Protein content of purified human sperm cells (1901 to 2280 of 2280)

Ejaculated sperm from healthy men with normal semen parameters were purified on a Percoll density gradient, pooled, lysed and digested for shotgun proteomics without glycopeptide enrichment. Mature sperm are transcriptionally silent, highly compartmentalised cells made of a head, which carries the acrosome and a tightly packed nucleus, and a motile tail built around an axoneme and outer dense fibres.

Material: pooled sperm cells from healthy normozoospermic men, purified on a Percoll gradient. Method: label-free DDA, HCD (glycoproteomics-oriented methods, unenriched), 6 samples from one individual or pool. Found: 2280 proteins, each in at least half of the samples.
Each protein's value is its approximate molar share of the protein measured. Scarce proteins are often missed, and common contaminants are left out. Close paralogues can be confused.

1901. ANXA4 [5.1 ppm]
1902. TUBA1C [5.1 ppm]
1903. METAP1 [5.1 ppm]
1904. ACOT9 [5.1 ppm]
1905. IHH [5.1 ppm]
1906. EIF3H [5 ppm]
1907. MINDY3 [5 ppm]
1908. TBCEL [5 ppm]
1909. HSBP1 [5 ppm]
1910. APP [5 ppm]
1911. ATP8B3 [4.9 ppm]
1912. LRRC52 [4.9 ppm]
1913. DNAAF5 [4.9 ppm]
1914. L2HGDH [4.9 ppm]
1915. B2M [4.8 ppm]
1916. TSG101 [4.8 ppm]
1917. RTN4 [4.8 ppm]
1918. MAP2K2 [4.7 ppm]
1919. HSPA13 [4.7 ppm]
1920. PDPR [4.7 ppm]
1921. IFRD2 [4.7 ppm]
1922. LPL [4.7 ppm]
1923. MFF [4.6 ppm]
1924. RAD23A [4.6 ppm]
1925. TEX11 [4.6 ppm]
1926. RNASET2 [4.6 ppm]
1927. SGTA [4.6 ppm]
1928. EIF2B2 [4.5 ppm]
1929. DLEC1 [4.5 ppm]
1930. LRRD1 [4.5 ppm]
1931. GPC4 [4.5 ppm]
1932. FBXO24 [4.5 ppm]
1933. GALK1 [4.5 ppm]
1934. PIP5K1C [4.5 ppm]
1935. CFAP54 [4.4 ppm]
1936. MPO [4.4 ppm]
1937. AHCYL1 [4.4 ppm]
1938. FAM47A [4.4 ppm]
1939. CABCOCO1 [4.4 ppm]
1940. NARS1 [4.4 ppm]
1941. THOP1 [4.3 ppm]
1942. ARL6IP4 [4.3 ppm]
1943. RELCH [4.3 ppm]
1944. SPINT2 [4.3 ppm]
1945. FKBP5 [4.3 ppm]
1946. SCFD1 [4.3 ppm]
1947. SORT1 [4.2 ppm]
1948. ALDH4A1 [4.2 ppm]
1949. PDXDC1 [4.2 ppm]
1950. ARCN1 [4.2 ppm]
1951. FAM228B [4.2 ppm]
1952. BBOF1 [4.2 ppm]
1953. ELAPOR1 [4.2 ppm]
1954. EXOC3L4 [4.1 ppm]
1955. PURA [4.1 ppm]
1956. NUP160 [4.1 ppm]
1957. FLNB [4.1 ppm]
1958. ECHDC1 [4.1 ppm]
1959. RSPH4A [4.1 ppm]
1960. ALG5 [4.1 ppm]
1961. FAHD1 [4.1 ppm]
1962. COG2 [4.1 ppm]
1963. AP1S1 [4 ppm]
1964. PFKL [4 ppm]
1965. AASS [4 ppm]
1966. RANGAP1 [4 ppm]
1967. PPP6R2 [4 ppm]
1968. ATG3 [4 ppm]
1969. OXSR1 [4 ppm]
1970. LCP1 [4 ppm]
1971. MAT2A [4 ppm]
1972. PPP1CA [4 ppm]
1973. GNPAT [4 ppm]
1974. NAA11 [4 ppm]
1975. ATP8A2 [3.9 ppm]
1976. CFAP74 [3.9 ppm]
1977. COPS5 [3.9 ppm]
1978. AP2B1 [3.9 ppm]
1979. COMT [3.8 ppm]
1980. CPZ [3.8 ppm]
1981. BGN [3.8 ppm]
1982. GMPS [3.7 ppm]
1983. DNAJA3 [3.7 ppm]
1984. PFDN6 [3.7 ppm]
1985. CFAP92 [3.7 ppm]
1986. AFG2A [3.7 ppm]
1987. KIF5B [3.7 ppm]
1988. C4orf17 [3.7 ppm]
1989. MROH1 [3.7 ppm]
1990. EIF4G3 [3.6 ppm]
1991. NIPSNAP1 [3.6 ppm]
1992. SARS2 [3.6 ppm]
1993. SNX9 [3.5 ppm]
1994. NMNAT1 [3.5 ppm]
1995. EIF2B3 [3.5 ppm]
1996. POC5 [3.5 ppm]
1997. ADCK5 [3.5 ppm]
1998. NUP133 [3.4 ppm]
1999. MFAP3L [3.4 ppm]
2000. CDK5 [3.4 ppm]
2001. KLC1 [3.4 ppm]
2002. CCDC83 [3.4 ppm]
2003. HDAC6 [3.4 ppm]
2004. SH3GL1 [3.4 ppm]
2005. FSCB [3.4 ppm]
2006. CFAP99 [3.3 ppm]
2007. COG6 [3.3 ppm]
2008. ABHD16B [3.3 ppm]
2009. TSC1 [3.3 ppm]
2010. CCDC166 [3.3 ppm]
2011. ANXA6 [3.3 ppm]
2012. C8G [3.3 ppm]
2013. DGCR6L [3.3 ppm]
2014. BUB3 [3.2 ppm]
2015. PPP6R3 [3.2 ppm]
2016. DPEP2 [3.2 ppm]
2017. CHKA [3.2 ppm]
2018. MYH10 [3.2 ppm]
2019. TOR2A [3.2 ppm]
2020. CFAP221 [3.1 ppm]
2021. EEF1A2 [3.1 ppm]
2022. KLK2 [3.1 ppm]
2023. GDPGP1 [3.1 ppm]
2024. OXSM [3.1 ppm]
2025. GNPNAT1 [3 ppm]
2026. LGALS3BP [3 ppm]
2027. SESN3 [3 ppm]
2028. HTRA1 [3 ppm]
2029. PCK2 [2.9 ppm]
2030. COPS2 [2.9 ppm]
2031. LRPAP1 [2.9 ppm]
2032. PLAA [2.9 ppm]
2033. CFAP46 [2.9 ppm]
2034. MCUR1 [2.9 ppm]
2035. A0A1B0GU92 Cathepsin D [2.9 ppm]
2036. SKIC8 [2.9 ppm]
2037. AGRN [2.8 ppm]
2038. LRRC1 [2.8 ppm]
2039. STMN1 [2.8 ppm]
2040. DDX39A [2.8 ppm]
2041. SCFD2 [2.8 ppm]
2042. POR [2.8 ppm]
2043. CYRIB [2.7 ppm]
2044. CCDC62 [2.7 ppm]
2045. KCNU1 [2.7 ppm]
2046. NHERF1 [2.7 ppm]
2047. PRPSAP1 [2.7 ppm]
2048. SLC25A40 [2.7 ppm]
2049. EIF2B5 [2.7 ppm]
2050. HMGCL [2.7 ppm]
2051. EPS15 [2.7 ppm]
2052. BTD [2.6 ppm]
2053. IFT46 [2.6 ppm]
2054. CARM1 [2.6 ppm]
2055. MARCKS [2.6 ppm]
2056. TOR1AIP1 [2.6 ppm]
2057. TEX54 [2.6 ppm]
2058. CEP295NL [2.6 ppm]
2059. PREP [2.6 ppm]
2060. CCDC158 [2.6 ppm]
2061. FLOT1 [2.6 ppm]
2062. GNB1 [2.6 ppm]
2063. CPB2 [2.6 ppm]
2064. DFFA [2.6 ppm]
2065. ERGIC2 [2.5 ppm]
2066. PLA1A [2.5 ppm]
2067. PYGB [2.5 ppm]
2068. NUP107 [2.5 ppm]
2069. ITPRIPL1 [2.5 ppm]
2070. FBXO7 [2.5 ppm]
2071. TOM1L2 [2.5 ppm]
2072. PFDN4 [2.5 ppm]
2073. MON2 [2.5 ppm]
2074. PI4K2A [2.5 ppm]
2075. TSKS [2.5 ppm]
2076. CDK5RAP2 [2.5 ppm]
2077. UBE3A [2.5 ppm]
2078. CCDC180 [2.5 ppm]
2079. AXDND1 [2.5 ppm]
2080. RPGR [2.5 ppm]
2081. NECTIN3 [2.5 ppm]
2082. COG8 [2.4 ppm]
2083. NAPRT [2.4 ppm]
2084. SRPK2 [2.4 ppm]
2085. AGK [2.4 ppm]
2086. COG5 [2.4 ppm]
2087. UBR4 [2.4 ppm]
2088. CAPN11 [2.4 ppm]
2089. AGFG1 [2.4 ppm]
2090. USP15 [2.4 ppm]
2091. SERINC3 [2.4 ppm]
2092. F13A1 [2.4 ppm]
2093. COG3 [2.4 ppm]
2094. CIMAP2 [2.3 ppm]
2095. RNF123 [2.3 ppm]
2096. RAB8B [2.3 ppm]
2097. USE1 [2.3 ppm]
2098. AKAP12 [2.3 ppm]
2099. PDE10A [2.3 ppm]
2100. DBT [2.3 ppm]
2101. MYH1 [2.2 ppm]
2102. NPTX1 [2.2 ppm]
2103. SHBG [2.2 ppm]
2104. ADSS2 [2.2 ppm]
2105. EIF3D [2.2 ppm]
2106. ZW10 [2.2 ppm]
2107. PRUNE1 [2.2 ppm]
2108. STAM2 [2.2 ppm]
2109. YBX2 [2.1 ppm]
2110. PICALM [2.1 ppm]
2111. PHTF1 [2.1 ppm]
2112. ADPGK [2.1 ppm]
2113. CPO [2.1 ppm]
2114. EIF2S3 [2.1 ppm]
2115. OFD1 [2.1 ppm]
2116. MEAK7 [2.1 ppm]
2117. ABCB6 [2 ppm]
2118. ANKMY1 [2 ppm]
2119. GPC1 [2 ppm]
2120. IDE [2 ppm]
2121. HSD17B4 [2 ppm]
2122. C3orf20 [2 ppm]
2123. COPS3 [2 ppm]
2124. CCDC77 [1.9 ppm]
2125. CYLD [1.9 ppm]
2126. CSNK1G3 [1.9 ppm]
2127. FSCN1 [1.9 ppm]
2128. MROH8 [1.9 ppm]
2129. COPG1 [1.9 ppm]
2130. FDPS [1.9 ppm]
2131. DCAF6 [1.9 ppm]
2132. EPB41L5 [1.9 ppm]
2133. SERPINA4 [1.9 ppm]
2134. PINK1 [1.8 ppm]
2135. RGSL1 [1.8 ppm]
2136. GALNT3 [1.8 ppm]
2137. TEX13A [1.8 ppm]
2138. CLYBL [1.8 ppm]
2139. CCT8L2 [1.8 ppm]
2140. INTS11 [1.8 ppm]
2141. OPTN [1.8 ppm]
2142. NUDT16 [1.8 ppm]
2143. RSPH10B2 [1.8 ppm]
2144. ARHGEF6 [1.8 ppm]
2145. PHKA2 [1.8 ppm]
2146. OTUD6A [1.8 ppm]
2147. PMVK [1.8 ppm]
2148. USP40 [1.7 ppm]
2149. ANKAR [1.7 ppm]
2150. FBXW10 [1.7 ppm]
2151. ABCG4 [1.7 ppm]
2152. EPHA6 [1.7 ppm]
2153. GRK6 [1.7 ppm]
2154. ACBD3 [1.7 ppm]
2155. ALPL [1.7 ppm]
2156. SPR [1.6 ppm]
2157. PDILT [1.6 ppm]
2158. SHTN1 [1.6 ppm]
2159. STRAP [1.6 ppm]
2160. SLC25A22 [1.6 ppm]
2161. GCN1 [1.6 ppm]
2162. CLPTM1 [1.6 ppm]
2163. NEU3 [1.6 ppm]
2164. IQCH [1.5 ppm]
2165. CRELD1 [1.5 ppm]
2166. COG7 [1.5 ppm]
2167. PPP1R2C [1.5 ppm]
2168. PGM2L1 [1.4 ppm]
2169. PDE8A [1.4 ppm]
2170. ATL1 [1.4 ppm]
2171. PDP1 [1.4 ppm]
2172. GART [1.4 ppm]
2173. BRD4 [1.3 ppm]
2174. ARPC1A [1.3 ppm]
2175. FANCM [1.3 ppm]
2176. PIP5K1B [1.3 ppm]
2177. FSD1 [1.3 ppm]
2178. ATG9A [1.3 ppm]
2179. RAP1GDS1 [1.3 ppm]
2180. GLMN [1.3 ppm]
2181. PPAT [1.3 ppm]
2182. CCDC88B [1.3 ppm]
2183. SEC23IP [1.3 ppm]
2184. DNAH5 [1.2 ppm]
2185. ERICH3 [1.2 ppm]
2186. DNHD1 [1.2 ppm]
2187. ARFGEF1 [1.2 ppm]
2188. IDH2 [1.2 ppm]
2189. TPST1 [1.2 ppm]
2190. CFP [1.2 ppm]
2191. DGKA [1.2 ppm]
2192. VPS11 [1.2 ppm]
2193. ALDH6A1 [1.2 ppm]
2194. DSP [1.2 ppm]
2195. SATL1 [1.2 ppm]
2196. TWF1 [1.2 ppm]
2197. CATSPERB [1.2 ppm]
2198. VCL [1.2 ppm]
2199. WDR93 [1.1 ppm]
2200. MINPP1 [1.1 ppm]
2201. EIF2B4 [1.1 ppm]
2202. PLS1 [1.1 ppm]
2203. MIIP [1.1 ppm]
2204. NT5C2 [1.1 ppm]
2205. DNM2 [1.1 ppm]
2206. NCKAP1 [1 ppm]
2207. ADAM21 [1 ppm]
2208. FBXW2 [1 ppm]
2209. PDZD8 [1 ppm]
2210. BTN2A1 [1 ppm]
2211. MME [0.99 ppm]
2212. MCCC2 [0.98 ppm]
2213. MAP1B [0.98 ppm]
2214. MSN [0.98 ppm]
2215. CMBL [0.97 ppm]
2216. SPATA7 [0.92 ppm]
2217. GNMT [0.89 ppm]
2218. VWF [0.89 ppm]
2219. CRTAC1 [0.89 ppm]
2220. CETP [0.88 ppm]
2221. RANBP9 [0.88 ppm]
2222. TTC27 [0.87 ppm]
2223. MIA3 [0.83 ppm]
2224. COL18A1 [0.83 ppm]
2225. AFG2B [0.79 ppm]
2226. DZIP1 [0.79 ppm]
2227. LCA5 [0.78 ppm]
2228. DENND6B [0.78 ppm]
2229. USP9X [0.75 ppm]
2230. SND1 [0.75 ppm]
2231. MMAB [0.75 ppm]
2232. CLGN [0.73 ppm]
2233. TLN1 [0.7 ppm]
2234. FAM136A [0.7 ppm]
2235. SPATA31C1 [0.69 ppm]
2236. MTHFD1 [0.68 ppm]
2237. CRISP3 [0.66 ppm]
2238. FAM186B [0.66 ppm]
2239. DYNC2H1 [0.65 ppm]
2240. RTCA [0.65 ppm]
2241. JAK1 [0.63 ppm]
2242. ATAD3A [0.62 ppm]
2243. WSCD1 [0.61 ppm]
2244. IPO9 [0.61 ppm]
2245. DDX19B [0.6 ppm]
2246. NLRX1 [0.6 ppm]
2247. CCDC168 [0.57 ppm]
2248. FNTA [0.57 ppm]
2249. RARS2 [0.54 ppm]
2250. VPS35 [0.54 ppm]
2251. A0A6Q8PHK0 [0.53 ppm]
2252. C16orf96 [0.53 ppm]
2253. OXR1 [0.52 ppm]
2254. IFT140 [0.52 ppm]
2255. ACTN1 [0.51 ppm]
2256. WDR11 [0.46 ppm]
2257. BACH1 [0.46 ppm]
2258. ARMC8 [0.43 ppm]
2259. RGPD1 [0.4 ppm]
2260. ACACA [0.39 ppm]
2261. SERPINA10 [0.38 ppm]
2262. HERC4 [0.36 ppm]
2263. EXOC4 [0.34 ppm]
2264. NPIPB11 [0.33 ppm]
2265. KTN1 [0.32 ppm]
2266. VWA3B [0.31 ppm]
2267. ATP7B [0.31 ppm]
2268. CPT1A [0.3 ppm]
2269. DYNC1H1 [0.3 ppm]
2270. EIF4G1 [0.29 ppm]
2271. TNFAIP2 [0.29 ppm]
2272. RIMBP3 [0.28 ppm]
2273. ASMTL [0.28 ppm]
2274. CEP120 [0.23 ppm]
2275. CCDC150 [0.23 ppm]
2276. CNOT1 [0.19 ppm]
2277. ASPM [0.18 ppm]
2278. DNAH11 [0.18 ppm]
2279. TTN [0.15 ppm]
2280. EEA1 [0.076 ppm]